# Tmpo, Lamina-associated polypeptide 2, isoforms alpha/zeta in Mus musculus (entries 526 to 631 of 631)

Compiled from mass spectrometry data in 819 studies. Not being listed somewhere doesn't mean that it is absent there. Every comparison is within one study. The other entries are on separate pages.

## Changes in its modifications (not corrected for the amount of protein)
• S157 phosphorylation (Q61029): quizartinib (24 h) vs untreated, in mouse Ba/F3 cells expressing FLT3-ITD with the insertion in the juxtamembrane domain: 3.7-fold higher (n=4)
• S157 phosphorylation (Q61033): 450 mOsm/l medium vs 350 mOsm/l control, both at 37 °C, in quiescent primary lung fibroblasts from mice, grown to confluence in culture: 2.1-fold lower (n=2)
• S158 phosphorylation (Q61033): dexamethasone vs untreated, both insulin-stimulated, in mouse 3T3-L1 adipocytes differentiated in culture: 2.1-fold higher (n=4)
• S158 phosphorylation (Q61033): dexamethasone vs untreated, both unstimulated, in mouse 3T3-L1 adipocytes differentiated in culture: 3.2-fold higher (n=4)
• S158 phosphorylation (Q61033): JAK2 V617F vs wild-type JAK2, both untreated, in mouse Ba/F3 pro-B cells expressing JAK2: 1.7-fold lower (n=4)
• S158 phosphorylation (Q61033): ruxolitinib and EPO vs EPO alone, wild-type JAK2, in mouse Ba/F3 pro-B cells expressing JAK2: 8.1-fold higher (n=4)
• S158 phosphorylation (Q61033): 450 mOsm/l medium vs 350 mOsm/l control, both at 37 °C, in quiescent primary lung fibroblasts from mice, grown to confluence in culture: 1.7-fold lower (n=2)
• S158 phosphorylation (Q61033): day 3 vs day 1 after plating, Erk1 R84H, in mouse NIH3T3 cell clones stably expressing human Erk1: 5.4-fold higher (n=3)
• S158 phosphorylation (Q61029-3): Fgfr2 lacking exon 18 vs full-length Fgfr2, in mouse NMuMG mammary epithelial cells stably expressing the indicated construct: 1.5-fold lower (n=4)
• S158 phosphorylation (Q61029-3): Fgfr2 lacking exon 18 fused to Bicc1 vs full-length Fgfr2 fused to Bicc1, in mouse NMuMG mammary epithelial cells stably expressing the indicated construct: 1.6-fold lower (n=3)
• S167 phosphorylation (Q61029): quizartinib (24 h) vs untreated, in mouse Ba/F3 cells expressing FLT3-ITD with the insertion in the juxtamembrane domain: 3.1-fold higher (n=4)
• S167 phosphorylation (Q61033): 450 mOsm/l medium vs 350 mOsm/l control, both at 37 °C, in quiescent primary lung fibroblasts from mice, grown to confluence in culture: 1.6-fold lower (n=2)
• S167 phosphorylation (Q61029-3): Fgfr2 lacking exon 18 overexpression vs GFP, in mouse NMuMG mammary epithelial cells stably expressing the indicated construct: 2.6-fold lower (n=4)
• S167 phosphorylation (Q61029-3): Fgfr2 lacking exon 18 vs full-length Fgfr2, in mouse NMuMG mammary epithelial cells stably expressing the indicated construct: 2.2-fold lower (n=4)
• S264 phosphorylation (Q61029): Ybx1 shRNA knockdown vs non-targeting shRNA, in mouse Ba/F3 pro-B cells expressing JAK2 V617F: 1.7-fold higher (n=4)
• S264 phosphorylation (Q61029): BVD-523 vs no inhibitor, Erk1 R84S, day 3, in mouse NIH3T3 cell clones stably expressing human Erk1: 6.1-fold lower (n=3)
• S291 phosphorylation (Q61033): JAK2 V617F vs wild-type JAK2, both untreated, in mouse Ba/F3 pro-B cells expressing JAK2: 3-fold lower (n=4)
• S294 phosphorylation (Q61033): EPO vs untreated, wild-type JAK2, in mouse Ba/F3 pro-B cells expressing JAK2: quantified only in WT untreated (n=4)
• S308 phosphorylation (Q61033): etoposide (0.5 µM, 4 h) vs untreated, in mouse embryonic stem cells grown in SILAC medium: 3.5-fold lower (n=2)
• S308 phosphorylation (Q61033): day 3 vs day 1 after plating, wild-type Erk1, in mouse NIH3T3 cell clones stably expressing human Erk1: 3.4-fold lower (n=3)
• S308 phosphorylation (Q61033): day 3 vs day 1 after plating, Erk1 R84H, in mouse NIH3T3 cell clones stably expressing human Erk1: 3.6-fold lower (n=3)
• S308 phosphorylation (Q61033): day 3 vs day 1 after plating, Erk1 R84S, in mouse NIH3T3 cell clones stably expressing human Erk1: 2.3-fold lower (n=3)
• S308 phosphorylation (Q61033): Fgfr2 lacking exon 18 overexpression vs GFP, in mouse NMuMG mammary epithelial cells stably expressing the indicated construct: quantified only in GFP control (n=4)
• S310 phosphorylation (Q61033): BVD-523 vs no inhibitor, Erk1 R84S, day 3, in mouse NIH3T3 cell clones stably expressing human Erk1: 4.1-fold higher (n=3)
• S344 phosphorylation (Q61029-3): cisplatin (5 µM, 4 h) vs untreated, in mouse embryonic stem cells grown in SILAC medium: 2-fold lower (n=6)
• S361 phosphorylation (Q61029): Ybx1 shRNA knockdown vs non-targeting shRNA, in mouse Ba/F3 pro-B cells expressing JAK2 V617F: 2.1-fold higher (n=4)
• S368 phosphorylation (Q61033): etoposide (0.5 µM, 4 h) vs untreated, in mouse embryonic stem cells grown in SILAC medium: 2.9-fold lower (n=2)
• S384 phosphorylation (Q61029): day 3 vs day 1 after plating, wild-type Erk1, in mouse NIH3T3 cell clones stably expressing human Erk1: 2.4-fold lower (n=3)
• S384 phosphorylation (Q61029): day 3 vs day 1 after plating, Erk1 R84H, in mouse NIH3T3 cell clones stably expressing human Erk1: 2.7-fold lower (n=3)
• S384 phosphorylation (Q61029): BVD-523 vs no inhibitor, wild-type Erk1, day 3, in mouse NIH3T3 cell clones stably expressing human Erk1: 3.2-fold lower (n=3)
• S411 phosphorylation (Q61033): EPO vs untreated, wild-type JAK2, in mouse Ba/F3 pro-B cells expressing JAK2: 5.3-fold higher (n=4)
• S411 phosphorylation (Q61033): p38a deletion (4-hydroxytamoxifen) vs ethanol vehicle, in mouse mammary tumour cells with a conditional p38a (Mapk14) allele, SILAC-labelled cultures, phosphopeptide-enriched: 1.6-fold lower (n=7)
• S411 phosphorylation (Q61033): BVD-523 vs no inhibitor, wild-type Erk1, day 3, in mouse NIH3T3 cell clones stably expressing human Erk1: 7.7-fold higher (n=3)
• S411 phosphorylation (Q61033): BVD-523 vs no inhibitor, Erk1 R84S, day 3, in mouse NIH3T3 cell clones stably expressing human Erk1: 6.6-fold higher (n=3)
• S420 phosphorylation (Q61033): p38a deletion (4-hydroxytamoxifen) vs ethanol vehicle, in mouse mammary tumour cells with a conditional p38a (Mapk14) allele, SILAC-labelled cultures, phosphopeptide-enriched: 1.5-fold lower (n=7)
• S422 phosphorylation (Q61033): 72 h of epiblast-like cell induction vs untreated, in mouse embryonic stem cells (E14TG2a) differentiated towards epiblast-like cells: 1.9-fold higher (n=4)
• S422 phosphorylation (Q61033): Fgfr2 lacking exon 18 overexpression vs GFP, in mouse NMuMG mammary epithelial cells stably expressing the indicated construct: 1.8-fold lower (n=4)
• S59 phosphorylation (Q61033): human ULK1 re-expression vs vector control, both starved in HBSS, in ULK1/ULK2 double knockout mouse embryonic fibroblasts: 6.5-fold higher (n=5)
• S66 phosphorylation (Q61033): chronic insulin vs untreated, both insulin-stimulated, in mouse 3T3-L1 adipocytes differentiated in culture: 2-fold higher (n=4)
• S66 phosphorylation (Q61033): TNF vs untreated, both insulin-stimulated, in mouse 3T3-L1 adipocytes differentiated in culture: 1.8-fold higher (n=4)
• S66 phosphorylation (Q61033): TNF vs untreated, both unstimulated, in mouse 3T3-L1 adipocytes differentiated in culture: 1.6-fold higher (n=4)
• S66 phosphorylation (Q61033): 4OHT induction of cRAF-ErT2 (2 h) vs non-induced, both with DMSO, in Erk1-knockout, Erk2-null mouse embryonic stem cells expressing analogue-sensitive Erk2 Q103A and inducible cRAF-ErT2: 1.3-fold lower (n=3)
• S66 phosphorylation (UID119128): 1 Gy X-rays vs unirradiated, 5 min after irradiation, in mouse IB10 embryonic stem cells: 1.5-fold higher (n=6)
• S66 phosphorylation (UID119128): 0.1 Gy X-rays vs unirradiated, 0.5 h after irradiation, in mouse IB10 embryonic stem cells: 1.8-fold higher (n=6)
• S66 phosphorylation (UID119128): 1 Gy X-rays vs unirradiated, 0.5 h after irradiation, in mouse IB10 embryonic stem cells: 1.6-fold higher (n=6)
• S66 phosphorylation (UID119128): 1 Gy X-rays vs unirradiated, 4 h after irradiation, in mouse IB10 embryonic stem cells: 1.9-fold higher (n=6)
• S66 phosphorylation (Q61029): long-acting glucagon analogue vs vehicle, chow diet, in liver of mice: 1.8-fold higher (n=4)
• S66 phosphorylation (Q61033): 32 °C vs 37 °C, both in 350 mOsm/l medium, in quiescent primary lung fibroblasts from mice, grown to confluence in culture: 2.3-fold lower (n=2)
• S660 phosphorylation (Q61033): JAK2 V617F vs wild-type JAK2, both untreated, in mouse Ba/F3 pro-B cells expressing JAK2: 2-fold lower (n=4)
• S660 phosphorylation (Q61033): EPO vs untreated, wild-type JAK2, in mouse Ba/F3 pro-B cells expressing JAK2: quantified only in WT untreated (n=4)
• S660 phosphorylation (Q61033): ruxolitinib and EPO vs EPO alone, wild-type JAK2, in mouse Ba/F3 pro-B cells expressing JAK2: quantified only in WT RUX+EPO (n=4)
• S660 phosphorylation (Q61033): Fgfr2 lacking exon 18 overexpression vs GFP, in mouse NMuMG mammary epithelial cells stably expressing the indicated construct: 1.7-fold lower (n=4)
• S67 phosphorylation (Q61033): chronic insulin vs untreated, both insulin-stimulated, in mouse 3T3-L1 adipocytes differentiated in culture: 1.9-fold higher (n=4)
• S67 phosphorylation (Q61033): TNF vs untreated, both insulin-stimulated, in mouse 3T3-L1 adipocytes differentiated in culture: 1.7-fold higher (n=4)
• S67 phosphorylation (Q61033): TNF vs untreated, both unstimulated, in mouse 3T3-L1 adipocytes differentiated in culture: 1.6-fold higher (n=4)
• S67 phosphorylation (Q61033): EPO vs untreated, wild-type JAK2, in mouse Ba/F3 pro-B cells expressing JAK2: 1.5-fold lower (n=4)
• S67 phosphorylation (Q61033): ruxolitinib and EPO vs EPO alone, wild-type JAK2, in mouse Ba/F3 pro-B cells expressing JAK2: 1.7-fold higher (n=4)
• S67 phosphorylation (Q61033): Ybx1 shRNA knockdown vs non-targeting shRNA, in mouse Ba/F3 pro-B cells expressing JAK2 V617F: 2.2-fold higher (n=4)
• S67 phosphorylation (Q61033): 4OHT induction of cRAF-ErT2 (2 h) vs non-induced, both with DMSO, in Erk1-knockout, Erk2-null mouse embryonic stem cells expressing analogue-sensitive Erk2 Q103A and inducible cRAF-ErT2: 1.4-fold lower (n=3)
• S67 phosphorylation (UID119129): 1 Gy X-rays vs unirradiated, 5 min after irradiation, in mouse IB10 embryonic stem cells: 1.5-fold higher (n=6)
• S67 phosphorylation (UID119129): 0.1 Gy X-rays vs unirradiated, 0.5 h after irradiation, in mouse IB10 embryonic stem cells: 1.8-fold higher (n=6)
• S67 phosphorylation (UID119129): 1 Gy X-rays vs unirradiated, 0.5 h after irradiation, in mouse IB10 embryonic stem cells: 1.6-fold higher (n=6)
• S67 phosphorylation (UID119129): 1 Gy X-rays vs unirradiated, 4 h after irradiation, in mouse IB10 embryonic stem cells: 1.9-fold higher (n=6)
• S67 phosphorylation (Q61029-3): Fgfr2 lacking exon 18 overexpression vs GFP, in mouse NMuMG mammary epithelial cells stably expressing the indicated construct: 1.5-fold lower (n=4)
• S79 phosphorylation (Q61033): EPO vs untreated, wild-type JAK2, in mouse Ba/F3 pro-B cells expressing JAK2: 2.1-fold lower (n=4)
• S79 phosphorylation (Q61033): MEK inhibitor vs DMSO, in mouse Ba/F3 pro-B cells expressing JAK2 V617F: 2.8-fold lower (n=4)
• S82 phosphorylation (UID48417): 1 Gy X-rays vs unirradiated, 5 min after irradiation, in mouse IB10 embryonic stem cells: 2.3-fold lower (n=6)
• T153 phosphorylation (Q61033): ruxolitinib and EPO vs EPO alone, wild-type JAK2, in mouse Ba/F3 pro-B cells expressing JAK2: 1.9-fold higher (n=4)
• T159 phosphorylation (Q61033): dexamethasone vs untreated, both insulin-stimulated, in mouse 3T3-L1 adipocytes differentiated in culture: 2.4-fold higher (n=4)
• T159 phosphorylation (Q61033): dexamethasone vs untreated, both unstimulated, in mouse 3T3-L1 adipocytes differentiated in culture: 3.1-fold higher (n=4)
• T159 phosphorylation (Q61033): JAK2 V617F vs wild-type JAK2, both untreated, in mouse Ba/F3 pro-B cells expressing JAK2: 1.7-fold lower (n=4)
• T159 phosphorylation (Q61033): EPO vs untreated, wild-type JAK2, in mouse Ba/F3 pro-B cells expressing JAK2: 2-fold lower (n=4)
• T159 phosphorylation (Q61033): ruxolitinib and EPO vs EPO alone, wild-type JAK2, in mouse Ba/F3 pro-B cells expressing JAK2: 1.8-fold higher (n=4)
• T159 phosphorylation (Q61033): 4OHT induction of cRAF-ErT2 (2 h) vs non-induced, both with DMSO, in Erk1-knockout, Erk2-null mouse embryonic stem cells expressing analogue-sensitive Erk2 Q103A and inducible cRAF-ErT2: 1.5-fold lower (n=3)
• T159 phosphorylation (Q61033): 1-NM-PP1 vs DMSO pretreatment, both with 4OHT induction, in Erk1-knockout, Erk2-null mouse embryonic stem cells expressing analogue-sensitive Erk2 Q103A and inducible cRAF-ErT2: 1.4-fold higher (n=3)
• T159 phosphorylation (UID67880): 1 Gy X-rays vs unirradiated, 5 min after irradiation, in mouse IB10 embryonic stem cells: 1.5-fold higher (n=6)
• T159 phosphorylation (Q61029): long-acting glucagon analogue vs vehicle, chow diet, in liver of mice: 1.6-fold higher (n=4)
• T159 phosphorylation (Q61033): 450 mOsm/l medium vs 350 mOsm/l control, both at 37 °C, in quiescent primary lung fibroblasts from mice, grown to confluence in culture: 1.8-fold lower (n=2)
• T159 phosphorylation (Q61029-3): Fgfr2 lacking exon 18 fused to Bicc1 vs full-length Fgfr2 fused to Bicc1, in mouse NMuMG mammary epithelial cells stably expressing the indicated construct: 1.5-fold lower (n=3)
• T163 phosphorylation (Q61033): antimycin A vs untreated, both insulin-stimulated, in mouse 3T3-L1 adipocytes differentiated in culture: 1.5-fold higher (n=4)
• T207 phosphorylation (Q61029): ruxolitinib and EPO vs EPO alone, wild-type JAK2, in mouse Ba/F3 pro-B cells expressing JAK2: 1.8-fold lower (n=4)
• T207 phosphorylation (Q61029): Ybx1 shRNA knockdown vs non-targeting shRNA, in mouse Ba/F3 pro-B cells expressing JAK2 V617F: 3.6-fold lower (n=4)
• T207 phosphorylation (Q61029): day 3 vs day 1 after plating, Erk1 R84H, in mouse NIH3T3 cell clones stably expressing human Erk1: 4.8-fold lower (n=3)
• T207 phosphorylation (Q61029): BVD-523 vs no inhibitor, wild-type Erk1, day 3, in mouse NIH3T3 cell clones stably expressing human Erk1: 6.2-fold lower (n=3)
• T207 phosphorylation (Q61029): BVD-523 vs no inhibitor, Erk1 R84S, day 3, in mouse NIH3T3 cell clones stably expressing human Erk1: 6.5-fold lower (n=3)
• T207 phosphorylation (Q61029-3): Fgfr2 lacking exon 18 overexpression vs GFP, in mouse NMuMG mammary epithelial cells stably expressing the indicated construct: 1.5-fold lower (n=4)
• T216 phosphorylation (Q61029-4): high KCl (56 mM, 5 min) vs low KCl (5.6 mM, 5 min), in cultured hippocampal neurons from mouse embryos (DIV21): 1.7-fold higher (n=4)
• T238 phosphorylation (Q61029-3): etoposide (0.5 µM, 4 h) vs untreated, in mouse embryonic stem cells grown in SILAC medium: 3.9-fold lower (n=2)
• T278 phosphorylation (Q61029): day 3 vs day 1 after plating, wild-type Erk1, in mouse NIH3T3 cell clones stably expressing human Erk1: 3.5-fold lower (n=3)
• T278 phosphorylation (Q61029): day 3 vs day 1 after plating, Erk1 R84H, in mouse NIH3T3 cell clones stably expressing human Erk1: 3.7-fold lower (n=3)
• T278 phosphorylation (Q61029): day 3 vs day 1 after plating, Erk1 R84S, in mouse NIH3T3 cell clones stably expressing human Erk1: 2-fold lower (n=3)
• T298 phosphorylation (Q61029): EPO vs untreated, wild-type JAK2, in mouse Ba/F3 pro-B cells expressing JAK2: 5.2-fold higher (n=4)
• T298 phosphorylation (Q61029): ruxolitinib and EPO vs EPO alone, wild-type JAK2, in mouse Ba/F3 pro-B cells expressing JAK2: 8.6-fold lower (n=4)
• T298 phosphorylation (Q61029): Ybx1 shRNA knockdown vs non-targeting shRNA, in mouse Ba/F3 pro-B cells expressing JAK2 V617F: 2.7-fold higher (n=4)
• T314 phosphorylation (Q61029-3): etoposide (0.5 µM, 4 h) vs untreated, in mouse embryonic stem cells grown in SILAC medium: 12-fold higher (n=2)
• T354 phosphorylation (Q61029): Ybx1 shRNA knockdown vs non-targeting shRNA, in mouse Ba/F3 pro-B cells expressing JAK2 V617F: 2.1-fold higher (n=4)
• T449 phosphorylation (Q61033): day 3 vs day 1 after plating, wild-type Erk1, in mouse NIH3T3 cell clones stably expressing human Erk1: 2.4-fold lower (n=3)
• T449 phosphorylation (Q61033): day 3 vs day 1 after plating, Erk1 R84H, in mouse NIH3T3 cell clones stably expressing human Erk1: 3-fold lower (n=3)
• T74 phosphorylation (Q61033): chronic insulin vs untreated, both insulin-stimulated, in mouse 3T3-L1 adipocytes differentiated in culture: 1.6-fold higher (n=4)
• T74 phosphorylation (Q61033): EPO vs untreated, wild-type JAK2, in mouse Ba/F3 pro-B cells expressing JAK2: 1.9-fold lower (n=4)
• T74 phosphorylation (Q61033): ruxolitinib and EPO vs EPO alone, wild-type JAK2, in mouse Ba/F3 pro-B cells expressing JAK2: 2.2-fold higher (n=4)
• T74 phosphorylation (Q61029): quizartinib (24 h) vs untreated, in mouse Ba/F3 cells expressing FLT3-ITD with the insertion in the juxtamembrane domain: 2-fold higher (n=4)
• T74 phosphorylation (Q61033): human ULK1 re-expression vs vector control, both starved in HBSS, in ULK1/ULK2 double knockout mouse embryonic fibroblasts: 1.8-fold lower (n=5)
• T74 phosphorylation (Q61033): 4OHT induction of cRAF-ErT2 (2 h) vs non-induced, both with DMSO, in Erk1-knockout, Erk2-null mouse embryonic stem cells expressing analogue-sensitive Erk2 Q103A and inducible cRAF-ErT2: 1.4-fold lower (n=3)
• T74 phosphorylation (Q61033): 32 °C vs 37 °C, both in 350 mOsm/l medium, in quiescent primary lung fibroblasts from mice, grown to confluence in culture: 2.1-fold lower (n=2)
• T74 phosphorylation (Q61029-3): Fgfr2 lacking exon 18 fused to Bicc1 vs full-length Fgfr2 fused to Bicc1, in mouse NMuMG mammary epithelial cells stably expressing the indicated construct: 1.6-fold lower (n=3)